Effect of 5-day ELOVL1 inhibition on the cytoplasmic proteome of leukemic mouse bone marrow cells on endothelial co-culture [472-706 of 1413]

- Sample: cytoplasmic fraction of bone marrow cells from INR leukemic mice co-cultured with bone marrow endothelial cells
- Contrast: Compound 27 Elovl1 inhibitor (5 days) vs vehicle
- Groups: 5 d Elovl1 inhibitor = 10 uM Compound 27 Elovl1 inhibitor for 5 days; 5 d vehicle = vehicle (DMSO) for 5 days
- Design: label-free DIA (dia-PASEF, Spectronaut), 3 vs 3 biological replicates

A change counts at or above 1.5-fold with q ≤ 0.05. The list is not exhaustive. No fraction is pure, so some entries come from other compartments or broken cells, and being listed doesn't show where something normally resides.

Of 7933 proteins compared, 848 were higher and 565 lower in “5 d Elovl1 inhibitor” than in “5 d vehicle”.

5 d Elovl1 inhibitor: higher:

| gene name | description | fold change | consistent replicates | q |
| --- | --- | --- | --- | --- |
| Thbd | Thrombomodulin | 2.2-fold | 3/3 | 0.0009 |
| Apbb2 | Amyloid beta precursor protein binding family B member 2 | 2.2-fold | 3/3 | 0.02 |
| Sestd1 | SEC14 domain and spectrin repeat-containing protein 1 | 2.2-fold | 3/3 | 0.0008 |
| S1pr1 | Sphingosine 1-phosphate receptor 1 | 2.2-fold | 3/3 | 0.002 |
| Nlrp10 | NACHT, LRR and PYD domains-containing protein 10 | 2.2-fold | 3/3 | 0.0003 |
| Lcp2 | Lymphocyte cytosolic protein 2 | 2.2-fold | 3/3 | 8e-05 |
| Hgsnat | Heparan-alpha-glucosaminide N-acetyltransferase | 2.2-fold | 3/3 | 0.005 |
| Arhgap24 | Rho GTPase-activating protein 24 | 2.2-fold | 3/3 | 0.0004 |
| Nfkb2 | Nuclear factor NF-kappa-B p100 subunit | 2.2-fold | 3/3 | 0.0005 |
| Adgrl2 | Adhesion G protein-coupled receptor L2 | 2.2-fold | 3/3 | 0.01 |
| H2-Aa | H-2 class II histocompatibility antigen, A-B alpha chain | 2.2-fold | 3/3 | 0.007 |
| Lamc1 | Laminin subunit gamma-1 | 2.2-fold | 3/3 | 0.007 |
| Ly86 | Lymphocyte antigen 86 | 2.2-fold | 3/3 | 0.0004 |
| Pde8a | High affinity cAMP-specific and IBMX-insensitive 3',5'-cyclic phosphodiesterase 8A | 2.2-fold | 3/3 | 0.003 |
| Kctd12 | BTB/POZ domain-containing protein KCTD12 | 2.2-fold | 3/3 | 0.0008 |
| Sema4d | Semaphorin-4D | 2.2-fold | 3/3 | 0.001 |
| Slfn5 | Schlafen family member 5 | 2.1-fold | 3/3 | 0.0005 |
| Fstl1 | Follistatin-related protein 1 | 2.1-fold | 3/3 | 0.01 |
| Tusc2 | Tumor suppressor candidate 2 | 2.1-fold | 3/3 | 0.006 |
| Niban1 | Protein Niban 1 | 2.1-fold | 3/3 | 0.0002 |
| Cept1 | Choline/ethanolaminephosphotransferase 1 | 2.1-fold | 3/3 | 0.005 |
| Ctsh | Pro-cathepsin H | 2.1-fold | 3/3 | 0.0005 |
| Lrp6 | Low-density lipoprotein receptor-related protein 6 | 2.1-fold | 3/3 | 0.01 |
| Cgnl1 | Cingulin-like protein 1 | 2.1-fold | 3/3 | 0.0004 |
| Ctss | Cathepsin S | 2.1-fold | 3/3 | 0.001 |
| Hmox1 | Heme oxygenase 1 | 2.1-fold | 3/3 | 0.0002 |
| Ephb4 | Ephrin type-B receptor 4 | 2.1-fold | 3/3 | 0.0009 |
| Entpd1 | Ectonucleoside triphosphate diphosphohydrolase 1 | 2.1-fold | 3/3 | 0.0003 |
| Nlrp3 | NACHT, LRR and PYD domains-containing protein 3 | 2.1-fold | 3/3 | 0.0001 |
| Sgpl1 | Sphingosine-1-phosphate lyase 1 | 2.1-fold | 3/3 | 0.01 |
| Fosl2 | Fos-related antigen 2 | 2.1-fold | 3/3 | 0.02 |
| Tnip1 | TNFAIP3-interacting protein 1 | 2.1-fold | 3/3 | 0.0002 |
| Nhsl3 | NHS-like protein 3 | 2.1-fold | 3/3 | 0.004 |
| Coq7 | NADPH-dependent 3-demethoxyubiquinone 3-hydroxylase, mitochondrial | 2.1-fold | 2/2 | 0.02 |
| Npc1 | NPC intracellular cholesterol transporter 1 | 2.1-fold | 3/3 | 0.0007 |
| Asph | Aspartyl/asparaginyl beta-hydroxylase | 2.1-fold | 3/3 | 0.03 |
| Xrcc5 | X-ray repair cross-complementing protein 5 | 2.1-fold | 3/3 | 0.002 |
| Pon3 | Serum paraoxonase/lactonase 3 | 2.1-fold | 3/3 | 0.003 |
| Tmed5 | Transmembrane emp24 domain-containing protein 5 | 2.1-fold | 3/3 | 0.01 |
| Fn1 | Fibronectin | 2.1-fold | 3/3 | 0.005 |
| Col18a1 | Collagen alpha-1(XVIII) chain | 2.1-fold | 3/3 | 0.01 |
| Lamb1 | Laminin subunit beta-1 | 2.1-fold | 3/3 | 0.05 |
| Vegfa | Vascular endothelial growth factor A, long form | 2.1-fold | 3/3 | 0.003 |
| Cavin3 | Caveolae-associated protein 3 | 2.1-fold | 3/3 | 0.0007 |
| Cav2 | Caveolin-2 | 2.1-fold | 3/3 | 0.007 |
| Rab3il1 | Guanine nucleotide exchange factor for Rab-3A | 2.1-fold | 3/3 | 0.008 |
| Ikbip | Inhibitor of nuclear factor kappa-B kinase-interacting protein | 2.1-fold | 3/3 | 0.02 |
| Rin2 | Ras and Rab interactor 2 | 2.1-fold | 3/3 | 0.0007 |
| Upp1 | Uridine phosphorylase 1 | 2.1-fold | 3/3 | 0.03 |
| Synpo | Synaptopodin | 2-fold | 3/3 | 0.002 |
| Lrrc32 | Transforming growth factor beta activator LRRC32 | 2-fold | 3/3 | 0.003 |
| Clec4d | C-type lectin domain family 4 member D | 2-fold | 3/3 | 0.004 |
| Stk11ip | Serine/threonine-protein kinase 11-interacting protein | 2-fold | 3/3 | 0.009 |
| Itgb2 | Integrin beta-2 | 2-fold | 3/3 | 0.0002 |
| Nrp1 | Neuropilin-1 | 2-fold | 3/3 | 0.0006 |
| Stk10 | Serine/threonine-protein kinase 10 | 2-fold | 3/3 | 0.0002 |
| S100a4 | Protein S100-A4 | 2-fold | 3/3 | 0.0002 |
| Adamts4 | A disintegrin and metalloproteinase with thrombospondin motifs 4 | 2-fold | 3/3 | 0.006 |
| Ttc21b | Tetratricopeptide repeat protein 21B | 2-fold | 3/3 | 0.03 |
| Nlrp1a | NACHT, LRR and PYD domains-containing protein 1a | 2-fold | 3/3 | 0.0002 |
| Clock | Circadian locomoter output cycles protein kaput | 2-fold | 3/3 | 0.004 |
| Lrp12 | Low-density lipoprotein receptor-related protein 12 | 2-fold | 3/3 | 0.007 |
| Tmem59 | Transmembrane protein 59 | 2-fold | 3/3 | 0.01 |
| Hsd3b7 | 3 beta-hydroxysteroid dehydrogenase type 7 | 2-fold | 3/3 | 0.009 |
| Gbp4 | Guanylate-binding protein 4 | 2-fold | 3/3 | 0.04 |
| Mtss1 | Protein MTSS 1 | 2-fold | 3/3 | 0.0004 |
| Neurl3 | E3 ubiquitin-protein ligase NEURL3 | 2-fold | 3/3 | 0.01 |
| Magee1 | Melanoma-associated antigen E1 | 2-fold | 3/3 | 0.01 |
| Nr2f6 | Nuclear receptor subfamily 2 group F member 6 | 2-fold | 3/3 | 0.01 |
| Cds2 | Phosphatidate cytidylyltransferase 2 | 2-fold | 3/3 | 0.01 |
| Rasal3 | RAS protein activator like-3 | 2-fold | 3/3 | 0.0001 |
| Aqp1 | Aquaporin-1 | 2-fold | 3/3 | 0.0008 |
| Pcyox1 | Prenylcysteine oxidase 1 | 2-fold | 3/3 | 0.004 |
| Cd300a | CMRF35-like molecule 8 | 2-fold | 3/3 | 0.004 |
| Atp6ap1 | V-type proton ATPase subunit S1 | 2-fold | 3/3 | 0.006 |
| Cttnbp2nl | CTTNBP2 N-terminal-like protein | 2-fold | 3/3 | 0.005 |
| Plod2 | Procollagen-lysine,2-oxoglutarate 5-dioxygenase 2 | 2-fold | 3/3 | 0.0005 |
| Stat1 | Signal transducer and activator of transcription 1 | 2-fold | 3/3 | 6e-05 |
| Ptprb | Receptor-type tyrosine-protein phosphatase beta | 2-fold | 3/3 | 0.009 |
| Glmp | Glycosylated lysosomal membrane protein | 2-fold | 3/3 | 0.002 |
| Itgad | Integrin alpha-D | 2-fold | 3/3 | 0.003 |
| Plekho2 | Pleckstrin homology domain-containing family O member 2 | 2-fold | 3/3 | 0.0002 |
| Vim | Vimentin | 2-fold | 3/3 | 0.03 |
| Stfa1 | Stefin-1 | 2-fold | 3/3 | 0.01 |
| Rgs3 | Regulator of G-protein signaling 3 | 2-fold | 3/3 | 0.0004 |
| Abcb1b | ATP-dependent translocase ABCB1 | 2-fold | 3/3 | 0.003 |
| Magi1 | Membrane-associated guanylate kinase, WW and PDZ domain-containing protein 1 | 2-fold | 3/3 | 0.01 |
| Cyp11a1 | Cholesterol side-chain cleavage enzyme, mitochondrial | 2-fold | 3/3 | 0.01 |
| Plaur | Urokinase plasminogen activator surface receptor | 2-fold | 3/3 | 0.0008 |
| Lgals3bp | Galectin-3-binding protein | 2-fold | 3/3 | 0.0004 |
| Anxa4 | Annexin A4 | 2-fold | 3/3 | 0.0002 |
| Flcn | Folliculin | 2-fold | 3/3 | 0.0004 |
| Rrad | GTP-binding protein RAD | 2-fold | 3/3 | 0.001 |
| Dpep2 | Dipeptidase 2 | 2-fold | 3/3 | 0.003 |
| Syn1 | Synapsin-1 | 2-fold | 3/3 | 0.009 |
| Tfrc | Transferrin receptor protein 1 | 2-fold | 3/3 | 0.0002 |
| Vma12 | Vacuolar ATPase assembly protein VMA12 | 2-fold | 3/3 | 0.005 |
| Ppic | Peptidyl-prolyl cis-trans isomerase C | 2-fold | 3/3 | 0.002 |
| Psap | Prosaposin | 2-fold | 3/3 | 0.0009 |
| Adpgk | ADP-dependent glucokinase | 1.9-fold | 3/3 | 0.008 |
| Tlr13 | Toll-like receptor 13 | 1.9-fold | 3/3 | 0.005 |
| Nup210 | Nuclear pore membrane glycoprotein 210 | 1.9-fold | 3/3 | 0.02 |
| Jund | Transcription factor JunD | 1.9-fold | 3/3 | 0.009 |
| Cpeb4 | Cytoplasmic polyadenylation element-binding protein 4 | 1.9-fold | 3/3 | 0.0007 |
| Cdca7 | Cell division cycle-associated protein 7 | 1.9-fold | 3/3 | 0.006 |
| Gdpd1 | Lysophospholipase D GDPD1 | 1.9-fold | 3/3 | 0.04 |
| Ugt1a6 | UDP-glucuronosyltransferase 1A6 | 1.9-fold | 3/3 | 0.02 |
| Gsn | Gelsolin | 1.9-fold | 3/3 | 0.0002 |
| Sco2 | Protein SCO2 homolog, mitochondrial | 1.9-fold | 3/3 | 0.0007 |
| Tf | Serotransferrin | 1.9-fold | 3/3 | 0.0007 |
| Znfx1 | NFX1-type zinc finger-containing protein 1 | 1.9-fold | 3/3 | 0.0001 |
| Ctsd | Cathepsin D | 1.9-fold | 3/3 | 0.0003 |
| Smcr8 | Guanine nucleotide exchange protein SMCR8 | 1.9-fold | 3/3 | 0.0002 |
| Ap3m2 | AP-3 complex subunit mu-2 | 1.9-fold | 3/3 | 0.0007 |
| Mfn1 | Mitofusin-1 | 1.9-fold | 3/3 | 0.03 |
| Asah1 | Acid ceramidase | 1.9-fold | 3/3 | 0.0006 |
| Gdf15 | Growth/differentiation factor 15 | 1.9-fold | 3/3 | 0.008 |
| Nid1 | Nidogen-1 | 1.9-fold | 3/3 | 0.004 |

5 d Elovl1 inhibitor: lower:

| symbol | description | fold change | consistent replicates | q |
| --- | --- | --- | --- | --- |
| Rfc2 | Replication factor C subunit 2 | 1.7-fold | 3/3 | 0.0003 |
| Pold3 | DNA polymerase delta subunit 3 | 1.7-fold | 3/3 | 0.001 |
| Pdk3 | [Pyruvate dehydrogenase (acetyl-transferring)] kinase isozyme 3, mitochondrial | 1.7-fold | 3/3 | 0.003 |
| Rad51ap1 | RAD51-associated protein 1 | 1.7-fold | 3/3 | 0.002 |
| Nmnat1 | Nicotinamide/nicotinic acid mononucleotide adenylyltransferase 1 | 1.7-fold | 3/3 | 0.01 |
| Nadk2 | NAD kinase 2, mitochondrial | 1.7-fold | 3/3 | 0.007 |
| Cwc22 | Pre-mRNA-splicing factor CWC22 homolog | 1.7-fold | 3/3 | 0.0008 |
| Fam107b | Protein FAM107B | 1.7-fold | 3/3 | 0.0002 |
| Epb41l5 | Band 4.1-like protein 5 | 1.7-fold | 3/3 | 0.04 |
| Ptma | Prothymosin alpha | 1.7-fold | 3/3 | 0.0005 |
| St14 | Suppressor of tumorigenicity 14 protein homolog | 1.7-fold | 3/3 | 0.002 |
| Chtf18 | Chromosome transmission fidelity protein 18 homolog | 1.7-fold | 3/3 | 0.0009 |
| Taf5l | TAF5-like RNA polymerase II p300/CBP-associated factor-associated factor 65 kDa subunit 5L | 1.7-fold | 3/3 | 0.002 |
| Cep97 | Centrosomal protein of 97 kDa | 1.7-fold | 3/3 | 0.0002 |
| Ncapd3 | Condensin-2 complex subunit D3 | 1.7-fold | 3/3 | 0.0007 |
| Trim24 | Transcription intermediary factor 1-alpha | 1.7-fold | 3/3 | 0.005 |
| Phrf1 | PHD and RING finger domain-containing protein 1 | 1.7-fold | 3/3 | 0.004 |
| Aco2 | Aconitate hydratase, mitochondrial | 1.7-fold | 3/3 | 0.0008 |
| Tipin | TIMELESS-interacting protein | 1.7-fold | 3/3 | 0.004 |
| Nfatc2ip | NFATC2-interacting protein | 1.7-fold | 3/3 | 0.0002 |
| Kdm5a | Lysine-specific demethylase 5A | 1.7-fold | 3/3 | 0.003 |
| Zc3h12c | Probable ribonuclease ZC3H12C | 1.7-fold | 3/3 | 0.03 |
| Iqgap2 | Ras GTPase-activating-like protein IQGAP2 | 1.7-fold | 3/3 | 0.0002 |
| Pnkp | Bifunctional polynucleotide phosphatase/kinase | 1.7-fold | 3/3 | 0.0008 |
| Rrp1b | Ribosomal RNA processing protein 1 homolog B | 1.7-fold | 3/3 | 0.001 |
| Klhl36 | Kelch-like protein 36 | 1.7-fold | 3/3 | 0.006 |
| Mettl6 | tRNA N(3)-cytidine methyltransferase METTL6 | 1.7-fold | 3/3 | 0.002 |
| Poll | DNA polymerase lambda | 1.7-fold | 3/3 | 0.004 |
| Pold2 | DNA polymerase delta subunit 2 | 1.7-fold | 3/3 | 0.0002 |
| Tcerg1 | Transcription elongation regulator 1 | 1.7-fold | 3/3 | 0.004 |
| Scp2 | Sterol carrier protein 2 | 1.7-fold | 3/3 | 0.003 |
| Wdhd1 | WD repeat and HMG-box DNA-binding protein 1 | 1.7-fold | 3/3 | 0.0002 |
| Gins2 | DNA replication complex GINS protein PSF2 | 1.7-fold | 3/3 | 0.0008 |
| Glul | Glutamine synthetase | 1.7-fold | 3/3 | 0.001 |
| Tdp2 | Tyrosyl-DNA phosphodiesterase 2 | 1.7-fold | 3/3 | 0.002 |
| Gemin7 | Gem-associated protein 7 | 1.7-fold | 3/3 | 0.0009 |
| Haghl | Hydroxyacylglutathione hydrolase-like protein | 1.7-fold | 3/3 | 0.0007 |
| Rfc5 | Replication factor C subunit 5 | 1.7-fold | 3/3 | 0.0005 |
| Trap1 | Heat shock protein 75 kDa, mitochondrial | 1.7-fold | 3/3 | 0.002 |
| Bap1 | Ubiquitin carboxyl-terminal hydrolase BAP1 | 1.7-fold | 3/3 | 0.01 |
| Incenp | Inner centromere protein | 1.7-fold | 3/3 | 0.01 |
| Kdm7a | Lysine-specific demethylase 7A | 1.7-fold | 3/3 | 0.05 |
| Ufl1 | E3 UFM1-protein ligase 1 | 1.7-fold | 3/3 | 0.004 |
| Rprd1a | Regulation of nuclear pre-mRNA domain-containing protein 1A | 1.7-fold | 3/3 | 0.001 |
| Papolg | Poly(A) polymerase gamma | 1.7-fold | 3/3 | 0.005 |
| Polk | DNA polymerase kappa | 1.7-fold | 3/3 | 0.003 |
| Q8K039 | Uncharacterized protein KIAA1143 homolog | 1.7-fold | 3/3 | 0.0008 |
| Mrpl43 | Large ribosomal subunit protein mL43 | 1.7-fold | 3/3 | 0.004 |
| Timeless | Protein timeless homolog | 1.7-fold | 3/3 | 0.0005 |
| Ddx21 | Nucleolar RNA helicase 2 | 1.7-fold | 3/3 | 0.002 |
| Exosc1 | Exosome complex component CSL4 | 1.7-fold | 3/3 | 0.001 |
| Pik3ip1 | Phosphoinositide-3-kinase-interacting protein 1 | 1.7-fold | 3/3 | 0.01 |
| Rpa2 | Replication protein A 32 kDa subunit | 1.7-fold | 3/3 | 0.0002 |
| Cbx3 | Chromobox protein homolog 3 | 1.7-fold | 3/3 | 0.0004 |
| Exosc9 | Exosome complex component RRP45 | 1.7-fold | 3/3 | 0.0003 |
| Aff3 | AF4/FMR2 family member 3 | 1.7-fold | 3/3 | 0.001 |
| Ints5 | Integrator complex subunit 5 | 1.7-fold | 3/3 | 0.005 |
| Hps4 | BLOC-3 complex member HPS4 | 1.7-fold | 3/3 | 0.003 |
| Vars2 | Valine--tRNA ligase, mitochondrial | 1.7-fold | 3/3 | 0.01 |
| Hdac5 | Histone deacetylase 5 | 1.7-fold | 3/3 | 0.001 |
| Lig1 | DNA ligase 1 | 1.6-fold | 3/3 | 0.0003 |
| Plrg1 | Pleiotropic regulator 1 | 1.6-fold | 3/3 | 0.003 |
| Msh3 | DNA mismatch repair protein Msh3 | 1.6-fold | 3/3 | 0.008 |
| Mphosph10 | U3 small nucleolar ribonucleoprotein protein MPP10 | 1.6-fold | 3/3 | 0.003 |
| Tlk1 | Serine/threonine-protein kinase tousled-like 1 | 1.6-fold | 3/3 | 0.01 |
| Lrrc1 | Leucine-rich repeat-containing protein 1 | 1.6-fold | 3/3 | 0.04 |
| Mphosph6 | M-phase phosphoprotein 6 | 1.6-fold | 3/3 | 0.003 |
| Rnpc3 | RNA-binding region-containing protein 3 | 1.6-fold | 3/3 | 0.006 |
| Mrgbp | MRG/MORF4L-binding protein | 1.6-fold | 3/3 | 0.003 |
| Bud13 | BUD13 homolog | 1.6-fold | 3/3 | 0.003 |
| Parn | Poly(A)-specific ribonuclease PARN | 1.6-fold | 3/3 | 0.002 |
| Stk26 | Serine/threonine-protein kinase 26 | 1.6-fold | 3/3 | 0.0001 |
| Arid3a | AT-rich interactive domain-containing protein 3A | 1.6-fold | 3/3 | 0.002 |
| Pola1 | DNA polymerase alpha catalytic subunit | 1.6-fold | 3/3 | 0.0006 |
| Tuba8 | Tubulin alpha-8 chain | 1.6-fold | 3/3 | 0.0003 |
| Atad5 | ATPase family AAA domain-containing protein 5 | 1.6-fold | 3/3 | 0.01 |
| Elf1 | ETS-related transcription factor Elf-1 | 1.6-fold | 3/3 | 0.007 |
| Rfc3 | Replication factor C subunit 3 | 1.6-fold | 3/3 | 0.0009 |
| Khsrp | Far upstream element-binding protein 2 | 1.6-fold | 3/3 | 0.008 |
| Xab2 | Pre-mRNA-splicing factor SYF1 | 1.6-fold | 3/3 | 0.002 |
| Orc5 | Origin recognition complex subunit 5 | 1.6-fold | 3/3 | 0.006 |
| Eif4e3 | Eukaryotic translation initiation factor 4E type 3 | 1.6-fold | 3/3 | 0.002 |
| Psip1 | PC4 and SFRS1-interacting protein | 1.6-fold | 3/3 | 0.003 |
| Rcor1 | REST corepressor 1 | 1.6-fold | 3/3 | 0.002 |
| Lmtk2 | Serine/threonine-protein kinase LMTK2 | 1.6-fold | 3/3 | 0.007 |
| Mepce | 7SK snRNA methylphosphate capping enzyme | 1.6-fold | 3/3 | 0.005 |
| Srf | Serum response factor | 1.6-fold | 3/3 | 0.01 |
| Decr1 | 2,4-dienoyl-CoA reductase [(3E)-enoyl-CoA-producing], mitochondrial | 1.6-fold | 3/3 | 0.004 |
| Prim2 | DNA primase large subunit | 1.6-fold | 3/3 | 0.001 |
| Kdm1a | Lysine-specific histone demethylase 1A | 1.6-fold | 3/3 | 0.002 |
| Sell | L-selectin | 1.6-fold | 3/3 | 0.0004 |
| Lin37 | Protein lin-37 homolog | 1.6-fold | 3/3 | 0.04 |
| Sirt7 | NAD-dependent protein deacetylase sirtuin-7 | 1.6-fold | 3/3 | 0.004 |
| Dis3 | Exosome complex exonuclease RRP44 | 1.6-fold | 3/3 | 0.003 |
| Qki | KH domain-containing RNA-binding protein QKI | 1.6-fold | 3/3 | 0.001 |
| Acyp1 | Acylphosphatase-1 | 1.6-fold | 3/3 | 0.002 |
| Selenoh | Selenoprotein H | 1.6-fold | 3/3 | 0.002 |
| Hddc2 | 5'-deoxynucleotidase HDDC2 | 1.6-fold | 3/3 | 0.0004 |
| Cggbp1 | CGG triplet repeat-binding protein 1 | 1.6-fold | 3/3 | 0.0006 |
| Aspm | Abnormal spindle-like microcephaly-associated protein homolog | 1.6-fold | 3/3 | 0.003 |
| Cdca8 | Borealin | 1.6-fold | 3/3 | 0.002 |
| Usp39 | Ubiquitin carboxyl-terminal hydrolase 39 | 1.6-fold | 3/3 | 0.0007 |
| Taf9 | Transcription initiation factor TFIID subunit 9 | 1.6-fold | 3/3 | 0.004 |
| Kif14 | Kinesin-like protein KIF14 | 1.6-fold | 3/3 | 0.001 |
| Prkrip1 | PRKR-interacting protein 1 | 1.6-fold | 3/3 | 0.002 |
| Amot | Angiomotin | 1.6-fold | 3/3 | 0.002 |
| Gemin2 | Gem-associated protein 2 | 1.6-fold | 3/3 | 0.0008 |
| Rcc2 | Protein RCC2 | 1.6-fold | 3/3 | 0.0002 |
| Map4k1 | Mitogen-activated protein kinase kinase kinase kinase 1 | 1.6-fold | 3/3 | 0.0006 |
| Hibadh | 3-hydroxyisobutyrate dehydrogenase, mitochondrial | 1.6-fold | 3/3 | 0.003 |
| Kin | DNA/RNA-binding protein KIN17 | 1.6-fold | 3/3 | 0.002 |
| Son | Protein SON | 1.6-fold | 3/3 | 0.002 |
| Ercc4 | DNA repair endonuclease XPF | 1.6-fold | 3/3 | 0.001 |
| Pdp1 | [Pyruvate dehydrogenase [acetyl-transferring]]-phosphatase 1, mitochondrial | 1.6-fold | 3/3 | 0.04 |
| Oxsm | 3-oxoacyl-[acyl-carrier-protein] synthase, mitochondrial | 1.6-fold | 3/3 | 0.008 |
| Hgs | Hepatocyte growth factor-regulated tyrosine kinase substrate | 1.6-fold | 3/3 | 0.006 |
| Ppa2 | Inorganic pyrophosphatase 2, mitochondrial | 1.6-fold | 3/3 | 0.002 |